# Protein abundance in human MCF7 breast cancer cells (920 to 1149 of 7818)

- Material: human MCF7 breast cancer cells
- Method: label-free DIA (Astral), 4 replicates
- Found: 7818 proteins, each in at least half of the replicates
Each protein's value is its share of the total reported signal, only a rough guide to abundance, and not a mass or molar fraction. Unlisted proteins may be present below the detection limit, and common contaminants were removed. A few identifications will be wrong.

gene name	accession	description	share (%)	seen in
HACD3	Q9P035	Very-long-chain (3R)-3-hydroxyacyl-CoA dehydratase 3	0.018	4/4
TLN1	Q9Y490	Talin-1	0.018	4/4
DAZAP1	Q96EP5	DAZ-associated protein 1	0.018	4/4
TWF1	Q12792	Twinfilin-1	0.018	4/4
BLVRA	P53004	Biliverdin reductase A	0.018	4/4
CETN2	P41208	Centrin-2	0.018	4/4
CPSF6	Q16630	Cleavage and polyadenylation specificity factor subunit 6	0.018	4/4
FAM98B	Q52LJ0	Protein FAM98B	0.018	4/4
ERGIC1	Q969X5	Endoplasmic reticulum-Golgi intermediate compartment protein 1	0.018	4/4
COX5B	P10606	Cytochrome c oxidase subunit 5B, mitochondrial	0.018	4/4
STRBP	Q96SI9	Spermatid perinuclear RNA-binding protein	0.018	4/4
SMARCA5	O60264	SWI/SNF-related matrix-associated actin-dependent regulator of chromatin subfamily A member 5	0.018	4/4
RAB35	Q15286	Ras-related protein Rab-35	0.018	4/4
MAP2K1	Q02750	Dual specificity mitogen-activated protein kinase kinase 1	0.018	4/4
STRN3	Q13033	Striatin-3	0.018	4/4
MGST1	P10620	Microsomal glutathione S-transferase 1	0.018	4/4
SNX12	Q9UMY4	Sorting nexin-12	0.018	4/4
SH3GLB2	Q9NR46	Endophilin-B2	0.018	4/4
TARDBP	Q13148	TAR DNA-binding protein 43	0.018	4/4
ACAD9	Q9H845	Complex I assembly factor ACAD9, mitochondrial	0.018	4/4
GTPBP4	Q9BZE4	GTP-binding protein 4	0.018	4/4
CD47	Q08722	Leukocyte surface antigen CD47	0.018	4/4
PPP3CA	Q08209	Protein phosphatase 3 catalytic subunit alpha	0.018	4/4
TXNRD1	Q16881	Thioredoxin reductase 1, cytoplasmic	0.018	4/4
ABAT	P80404	4-aminobutyrate aminotransferase, mitochondrial	0.017	4/4
METAP1	P53582	Methionine aminopeptidase 1	0.017	4/4
MTA2	O94776	Metastasis-associated protein MTA2	0.017	4/4
SRSF9	Q13242	Serine/arginine-rich splicing factor 9	0.017	4/4
HYOU1	Q9Y4L1	Hypoxia up-regulated protein 1	0.017	4/4
FKBP2	P26885	Peptidyl-prolyl cis-trans isomerase FKBP2	0.017	4/4
SAR1B	Q9Y6B6	Small COPII coat GTPase SAR1B	0.017	4/4
PSPC1	Q8WXF1	Paraspeckle component 1	0.017	4/4
MAGOHB/MAGOH	Q96A72	Protein mago nashi homolog 2	0.017	4/4
ANXA3	P12429	Annexin A3	0.017	4/4
ANP32E	Q9BTT0	Acidic leucine-rich nuclear phosphoprotein 32 family member E	0.017	4/4
RALA	P11233	Ras-related protein Ral-A	0.017	4/4
NEMF	O60524	Ribosome quality control complex subunit NEMF	0.017	4/4
TOP2B	Q02880	DNA topoisomerase 2-beta	0.017	4/4
RBM25	P49756	RNA-binding protein 25	0.017	4/4
PMPCB	O75439	Mitochondrial-processing peptidase subunit beta	0.017	4/4
AIMP1	Q12904	Aminoacyl tRNA synthase complex-interacting multifunctional protein 1	0.017	4/4
DENR	O43583	Density-regulated protein	0.017	4/4
SRRM1	Q8IYB3	Serine/arginine repetitive matrix protein 1	0.017	4/4
ACOT13	Q9NPJ3	Acyl-coenzyme A thioesterase 13	0.017	4/4
GPD2	P43304	Glycerol-3-phosphate dehydrogenase, mitochondrial	0.017	4/4
GFPT1	Q06210	Glutamine--fructose-6-phosphate aminotransferase [isomerizing] 1	0.017	4/4
PCK2	Q16822	Phosphoenolpyruvate carboxykinase [GTP], mitochondrial	0.017	4/4
TMEM43	Q9BTV4	Transmembrane protein 43	0.017	4/4
PES1	O00541	Pescadillo homolog	0.017	4/4
EIF3H	O15372	Eukaryotic translation initiation factor 3 subunit H	0.017	4/4
PMM2	O15305	Phosphomannomutase 2	0.017	4/4
CNBP	P62633	CCHC-type zinc finger nucleic acid binding protein	0.017	4/4
SNRPD1	P62314	Small nuclear ribonucleoprotein Sm D1	0.017	4/4
SNRNP40	Q96DI7	U5 small nuclear ribonucleoprotein 40 kDa protein	0.017	4/4
SF3A3	Q12874	Splicing factor 3A subunit 3	0.017	4/4
ACP1	P24666	Low molecular weight phosphotyrosine protein phosphatase	0.017	4/4
MYBBP1A	Q9BQG0	Myb-binding protein 1A	0.017	4/4
AKT1	P31749	RAC-alpha serine/threonine-protein kinase	0.017	4/4
RPA2	P15927	Replication protein A 32 kDa subunit	0.017	4/4
SLC3A2	P08195	Amino acid transporter heavy chain SLC3A2	0.017	4/4
VCL	P18206	Vinculin	0.017	4/4
RANGAP1	P46060	Ran GTPase-activating protein 1	0.017	4/4
SYNJ2BP	P57105	Synaptojanin-2-binding protein	0.016	4/4
DNAJB1	P25685	DnaJ homolog subfamily B member 1	0.016	4/4
DNAJA2	O60884	DnaJ homolog subfamily A member 2	0.016	4/4
SLC25A10	Q9UBX3	Mitochondrial dicarboxylate carrier	0.016	4/4
BRI3BP	Q8WY22	BRI3-binding protein	0.016	4/4
LYPLA1	O75608	Acyl-protein thioesterase 1	0.016	4/4
ATP5ME	P56385	ATP synthase F(0) complex subunit e, mitochondrial	0.016	4/4
TACSTD2	P09758	Tumor-associated calcium signal transducer 2	0.016	4/4
RRBP1	Q9P2E9	Ribosome-binding protein 1	0.016	4/4
ACADVL	P49748	Very long-chain specific acyl-CoA dehydrogenase, mitochondrial	0.016	4/4
SMC3	Q9UQE7	Structural maintenance of chromosomes protein 3	0.016	4/4
ACO2	Q99798	Aconitate hydratase, mitochondrial	0.016	4/4
PFDN2	Q9UHV9	Prefoldin subunit 2	0.016	4/4
TXNDC17	Q9BRA2	Thioredoxin domain-containing protein 17	0.016	4/4
CDIPT	O14735	CDP-diacylglycerol--inositol 3-phosphatidyltransferase	0.016	4/4
BID	P55957	BH3-interacting domain death agonist	0.016	4/4
CLTB	P09497	Clathrin light chain B	0.016	4/4
GET3	O43681	ATPase GET3	0.016	4/4
UNC45A	Q9H3U1	Protein unc-45 homolog A	0.016	4/4
CLINT1	Q14677	Clathrin interactor 1	0.016	4/4
TPR	P12270	Nucleoprotein TPR	0.016	4/4
DBI	P07108	Acyl-CoA-binding protein	0.016	4/4
TOMM70	O94826	Mitochondrial import receptor subunit TOM70	0.016	4/4
VBP1	P61758	Prefoldin subunit 3	0.016	4/4
UQCRQ	O14949	Cytochrome b-c1 complex subunit 8	0.016	4/4
RRM1	P23921	Ribonucleoside-diphosphate reductase large subunit	0.016	4/4
SRSF10	O75494	Serine/arginine-rich splicing factor 10	0.016	4/4
CBR1	P16152	Carbonyl reductase [NADPH] 1	0.016	4/4
PRKAR1A	P10644	cAMP-dependent protein kinase type I-alpha regulatory subunit	0.016	4/4
GYG1	P46976	Glycogenin-1	0.016	4/4
TRIR	Q9BQ61	Telomerase RNA component interacting RNase	0.016	4/4
DNM2	P50570	Dynamin-2	0.016	4/4
SLC7A5	Q01650	Large neutral amino acids transporter small subunit 1	0.016	4/4
ZMPSTE24	O75844	CAAX prenyl protease 1 homolog	0.016	4/4
PAPSS2	O95340	Bifunctional 3'-phosphoadenosine 5'-phosphosulfate synthase 2	0.016	4/4
TPD52	P55327	Tumor protein D52	0.016	4/4
UBL5	Q9BZL1	Ubiquitin-like protein 5	0.016	4/4
DCTPP1	Q9H773	dCTP pyrophosphatase 1	0.016	4/4
RRP12	Q5JTH9	RRP12-like protein	0.016	4/4
PPIL1	Q9Y3C6	Peptidyl-prolyl cis-trans isomerase-like 1	0.016	4/4
OAT	P04181	Ornithine aminotransferase, mitochondrial	0.016	4/4
EIF5B	O60841	Eukaryotic translation initiation factor 5B	0.016	4/4
NOP16	Q9Y3C1	Nucleolar protein 16	0.016	4/4
GRPEL1	Q9HAV7	GrpE protein homolog 1, mitochondrial	0.016	4/4
KTN1	Q86UP2	Kinectin	0.016	4/4
VAMP3/VAMP2	Q15836	Vesicle-associated membrane protein 3	0.016	4/4
PRMT3	O60678	Protein arginine N-methyltransferase 3	0.016	4/4
TUBB3	Q13509	Tubulin beta-3 chain	0.016	4/4
DDX18	Q9NVP1	ATP-dependent RNA helicase DDX18	0.016	4/4
HDAC2	Q92769	Histone deacetylase 2	0.016	4/4
MRPS22	P82650	Small ribosomal subunit protein mS22	0.016	4/4
RNF114	Q9Y508	E3 ubiquitin-protein ligase RNF114	0.016	4/4
NDUFA12	Q9UI09	NADH dehydrogenase [ubiquinone] 1 alpha subcomplex subunit 12	0.016	4/4
UFM1	P61960	Ubiquitin-fold modifier 1	0.015	4/4
POLE3	Q9NRF9	DNA polymerase epsilon subunit 3	0.015	4/4
EIF6	P56537	Eukaryotic translation initiation factor 6	0.015	4/4
NNT	Q13423	NAD(P) transhydrogenase, mitochondrial	0.015	4/4
ZNF207	O43670	BUB3-interacting and GLEBS motif-containing protein ZNF207	0.015	4/4
GMFB	P60983	Glia maturation factor beta	0.015	4/4
DHRS4	Q9BTZ2	Dehydrogenase/reductase SDR family member 4	0.015	4/4
SCRN1	Q12765	Secernin-1	0.015	4/4
PRPF6	O94906	Pre-mRNA-processing factor 6	0.015	4/4
PSMD5	Q16401	26S proteasome non-ATPase regulatory subunit 5	0.015	4/4
ERP44	Q9BS26	Endoplasmic reticulum resident protein 44	0.015	4/4
ATP2A3	Q93084	Sarcoplasmic/endoplasmic reticulum calcium ATPase 3	0.015	4/4
IVD	P26440	Isovaleryl-CoA dehydrogenase, mitochondrial	0.015	4/4
DAD1	P61803	Dolichyl-diphosphooligosaccharide--protein glycosyltransferase subunit DAD1	0.015	4/4
PDCD10	Q9BUL8	Programmed cell death protein 10	0.015	4/4
SSR4	P51571	Translocon-associated protein subunit delta	0.015	4/4
AP2A1	O95782	AP-2 complex subunit alpha-1	0.015	4/4
HTATSF1	O43719	17S U2 SnRNP complex component HTATSF1	0.015	4/4
CSNK2A3/CSNK2A1	Q8NEV1	Casein kinase II subunit alpha 3	0.015	4/4
AP1S1	P61966	AP-1 complex subunit sigma-1A	0.015	4/4
MYO5C	Q9NQX4	Unconventional myosin-Vc	0.015	4/4
ERLIN2	O94905	Erlin-2	0.015	4/4
KPNA3	O00505	Importin subunit alpha-4	0.015	4/4
UMPS	P11172	Uridine 5'-monophosphate synthase	0.015	4/4
RAB6A	P20340	Ras-related protein Rab-6A	0.015	4/4
RPL7L1	Q6DKI1	Ribosomal protein uL30-like	0.015	4/4
DDAH2	O95865	Putative hydrolase DDAH2	0.015	4/4
MRPS28	Q9Y2Q9	Small ribosomal subunit protein bS1m	0.015	4/4
TMOD3	Q9NYL9	Tropomodulin-3	0.015	4/4
UFD1	Q92890	Ubiquitin recognition factor in ER-associated degradation protein 1	0.015	4/4
PCBD1	P61457	Pterin-4-alpha-carbinolamine dehydratase	0.015	4/4
CAD	P27708	Multifunctional protein CAD	0.015	4/4
DERL1	Q9BUN8	Derlin-1	0.015	4/4
FIS1	Q9Y3D6	Mitochondrial fission 1 protein	0.015	4/4
GAPVD1	Q14C86	GTPase-activating protein and VPS9 domain-containing protein 1	0.015	4/4
LETM1	O95202	Mitochondrial proton/calcium exchanger protein	0.015	4/4
DCTN1	Q14203	Dynactin subunit 1	0.015	4/4
SCP2	P22307	Sterol carrier protein 2	0.015	4/4
UBE2K	P61086	Ubiquitin-conjugating enzyme E2 K	0.015	4/4
CZIB	Q9NWV4	CXXC motif containing zinc binding protein	0.015	4/4
TMEM97	Q5BJF2	Sigma intracellular receptor 2	0.015	4/4
SLC25A13	Q9UJS0	Electrogenic aspartate/glutamate antiporter SLC25A13, mitochondrial	0.015	4/4
BCLAF1	Q9NYF8	Bcl-2-associated transcription factor 1	0.015	4/4
RTRAF	Q9Y224	RNA transcription, translation and transport factor protein	0.015	4/4
GPD1L	Q8N335	Glycerol-3-phosphate dehydrogenase 1-like protein	0.015	4/4
PRKCD	Q05655	Protein kinase C delta type	0.015	4/4
STAU1	O95793	Double-stranded RNA-binding protein Staufen homolog 1	0.015	4/4
PITPNA	Q00169	Phosphatidylinositol transfer protein alpha isoform	0.015	4/4
TNPO1	Q92973	Transportin-1	0.015	4/4
LSM4	Q9Y4Z0	U6 snRNA-associated Sm-like protein LSm4	0.015	4/4
SEC11A	P67812	Signal peptidase complex catalytic subunit SEC11A	0.015	4/4
ATL3	Q6DD88	Atlastin-3	0.015	4/4
AKR7A2	O43488	Aflatoxin B1 aldehyde reductase member 2	0.015	4/4
SDHB	P21912	Succinate dehydrogenase [ubiquinone] iron-sulfur subunit, mitochondrial	0.015	4/4
QARS1	P47897	Glutamine--tRNA ligase	0.015	4/4
DNAJB11	Q9UBS4	DnaJ homolog subfamily B member 11	0.015	4/4
RBM3	P98179	RNA-binding protein 3	0.015	4/4
CCDC6	Q16204	Coiled-coil domain-containing protein 6	0.015	4/4
AK2	P54819	Adenylate kinase 2, mitochondrial	0.015	4/4
CPT1A	P50416	Carnitine O-palmitoyltransferase 1, liver isoform	0.015	4/4
SF3A1	Q15459	Splicing factor 3A subunit 1	0.015	4/4
CSNK2B	P67870	Casein kinase II subunit beta	0.015	4/4
STAT1	P42224	Signal transducer and activator of transcription 1-alpha/beta	0.015	4/4
ADRM1	Q16186	Proteasomal ubiquitin receptor ADRM1	0.014	4/4
H2BC13/H2BC5/H2BC14/…	Q99880	Histone H2B type 1-L	0.014	4/4
SERPINA3	P01011	Alpha-1-antichymotrypsin	0.014	4/4
CELF1	Q92879	CUGBP Elav-like family member 1	0.014	4/4
COPS4	Q9BT78	COP9 signalosome complex subunit 4	0.014	4/4
MRPS33	Q9Y291	Small ribosomal subunit protein mS33	0.014	4/4
PXN	P49023	Paxillin	0.014	4/4
CTBP2	P56545	C-terminal-binding protein 2	0.014	4/4
TRAPPC3	O43617	Trafficking protein particle complex subunit 3	0.014	4/4
MACROH2A2	Q9P0M6	Core histone macro-H2A.2	0.014	4/4
PSMD12	O00232	26S proteasome non-ATPase regulatory subunit 12	0.014	4/4
ABCF1	Q8NE71	ATP-binding cassette sub-family F member 1	0.014	4/4
FKBP15	Q5T1M5	FK506-binding protein 15	0.014	4/4
HUWE1	Q7Z6Z7	E3 ubiquitin-protein ligase HUWE1	0.014	4/4
SUCLG2	Q96I99	Succinate--CoA ligase [GDP-forming] subunit beta, mitochondrial	0.014	4/4
ATP5IF1	Q9UII2	ATPase inhibitor, mitochondrial	0.014	4/4
METTL1	Q9UBP6	tRNA (guanine-N(7)-)-methyltransferase	0.014	4/4
ITGB1	P05556	Integrin beta-1	0.014	4/4
UBE2V2	Q15819	Ubiquitin-conjugating enzyme E2 variant 2	0.014	4/4
SRP72	O76094	Signal recognition particle subunit SRP72	0.014	4/4
ARL6IP5	O75915	PRA1 family protein 3	0.014	4/4
AK3	Q9UIJ7	GTP:AMP phosphotransferase AK3, mitochondrial	0.014	4/4
DPYSL2	Q16555	Dihydropyrimidinase-related protein 2	0.014	4/4
H2BK1/H2BC26	A0A2R8Y619	Histone H2B type 2-K1	0.014	2/4
COPS3	Q9UNS2	COP9 signalosome complex subunit 3	0.014	4/4
GPRC5A	Q8NFJ5	Retinoic acid-induced protein 3	0.014	4/4
RIPK1	Q13546	Receptor-interacting serine/threonine-protein kinase 1	0.014	4/4
IST1	P53990	IST1 homolog	0.014	4/4
NAA50	Q9GZZ1	N-alpha-acetyltransferase 50	0.014	4/4
APEH	P13798	Acylamino-acid-releasing enzyme	0.014	4/4
CMAS	Q8NFW8	N-acylneuraminate cytidylyltransferase	0.014	4/4
SEC23B	Q15437	Protein transport protein Sec23B	0.014	4/4
PRPF40A	O75400	Pre-mRNA-processing factor 40 homolog A	0.014	4/4
STOML3	Q8TAV4	Stomatin-like protein 3	0.014	3/4
TST	Q16762	Thiosulfate sulfurtransferase	0.014	4/4
DIAPH1	O60610	Protein diaphanous homolog 1	0.014	4/4
PPIC	P45877	Peptidyl-prolyl cis-trans isomerase C	0.014	4/4
FDXR	P22570	NADPH:adrenodoxin oxidoreductase, mitochondrial	0.014	4/4
S100A6	P06703	Protein S100-A6	0.014	4/4
CCAR2	Q8N163	Cell cycle and apoptosis regulator protein 2	0.014	4/4
CTPS1	P17812	CTP synthase 1	0.014	4/4
CRABP1	P29762	Cellular retinoic acid-binding protein 1	0.014	4/4
PDXDC1	Q6P996	Pyridoxal-dependent decarboxylase domain-containing protein 1	0.014	4/4
JUP	P14923	Junction plakoglobin	0.014	4/4
TMCO1	Q9UM00	Calcium load-activated calcium channel	0.014	4/4
PPCS	Q9HAB8	Phosphopantothenate--cysteine ligase	0.014	4/4
POLR3A	O14802	DNA-directed RNA polymerase III subunit RPC1	0.014	4/4
EMC6	Q9BV81	ER membrane protein complex subunit 6	0.014	4/4
LSM8	O95777	U6 snRNA-associated Sm-like protein LSm8	0.014	4/4
SHTN1	A0MZ66	Shootin-1	0.014	4/4
NUDT5	Q9UKK9	ADP-sugar pyrophosphatase	0.014	4/4
RDH11	Q8TC12	Retinol dehydrogenase 11	0.014	4/4